CD5 molecule like (CD5L) in Macaca mulatta

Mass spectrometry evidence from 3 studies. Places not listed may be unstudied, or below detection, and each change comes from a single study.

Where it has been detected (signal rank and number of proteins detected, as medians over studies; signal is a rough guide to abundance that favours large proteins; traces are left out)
cerebrospinal fluid; #340 of 750 (1 study)
femoral vein; #1800 of 3300 (1 study)

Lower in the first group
gestation day 110 vs day 85 [albumin-depleted amniotic fluid from pregnant rhesus macaques]: 1.6× (n=7)